# YBR138C, Uncharacterized protein YBR138C, Saccharomyces cerevisiae

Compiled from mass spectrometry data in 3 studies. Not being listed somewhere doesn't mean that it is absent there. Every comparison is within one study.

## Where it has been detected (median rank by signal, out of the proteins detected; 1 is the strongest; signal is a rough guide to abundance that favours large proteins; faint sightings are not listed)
cultured cells; rank 2800 of 4500 (1 study)

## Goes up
clarified lysate of Saccharomyces cerevisiae BY4742 cells from log-phase culture; desiccated and rehydrated soluble fraction vs total lysate: 1.8-fold (n=3)

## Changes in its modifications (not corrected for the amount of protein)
S120 phosphorylation (P38277): Saccharomyces cerevisiae cells grown in synthetic dextrose complete medium; rim15 deletion vs wild type, both treated with rapamycin for 1 h: 4.7-fold lower (n=3)
S120 phosphorylation (P38277): Saccharomyces cerevisiae wild-type cells grown in synthetic dextrose complete medium; nitrogen starvation vs exponential growth, wild type: 2-fold lower (n=6)
S138 phosphorylation (P38277): Saccharomyces cerevisiae wild-type cells grown in synthetic dextrose complete medium; nitrogen starvation vs exponential growth, wild type: 3.3-fold lower (n=6)
S198 phosphorylation (P38277): Saccharomyces cerevisiae cells grown in synthetic dextrose complete medium; rim15 deletion vs wild type, both treated with rapamycin for 1 h: 3.8-fold lower (n=3)
S198 phosphorylation (P38277): Saccharomyces cerevisiae cells grown in synthetic dextrose complete medium; rapamycin for 1 h vs untreated, in npr1 deletion cells: 1.6-fold higher (n=3)
S198 phosphorylation (P38277): Saccharomyces cerevisiae wild-type cells grown in synthetic dextrose complete medium; nitrogen starvation vs exponential growth, wild type: 2.1-fold lower (n=6)
S241 phosphorylation (P38277): Saccharomyces cerevisiae cells grown in synthetic dextrose complete medium; rim15 deletion vs wild type, both treated with rapamycin for 1 h: 4.9-fold lower (n=3)
S241 phosphorylation (P38277): Saccharomyces cerevisiae cells grown in synthetic dextrose complete medium; rapamycin for 1 h vs untreated, in npr1 deletion cells: 1.5-fold higher (n=3)
S241 phosphorylation (P38277): Saccharomyces cerevisiae wild-type cells grown in synthetic dextrose complete medium; nitrogen starvation vs exponential growth, wild type: 2.2-fold lower (n=6)
S264 phosphorylation (P38277): Saccharomyces cerevisiae wild-type cells grown in synthetic dextrose complete medium; nitrogen starvation vs exponential growth, wild type: 2.3-fold lower (n=6)
S97 phosphorylation (P38277): Saccharomyces cerevisiae wild-type cells grown in synthetic dextrose complete medium; nitrogen starvation vs exponential growth, wild type: 2.2-fold lower (n=6)
T85 phosphorylation (P38277): Saccharomyces cerevisiae cells grown in synthetic dextrose complete medium; rim15 deletion vs wild type, both treated with rapamycin for 1 h: 2.9-fold lower (n=3)
T85 phosphorylation (P38277): Saccharomyces cerevisiae cells grown in synthetic dextrose complete medium; rapamycin for 1 h vs untreated, in npr1 deletion cells: 1.8-fold higher (n=3)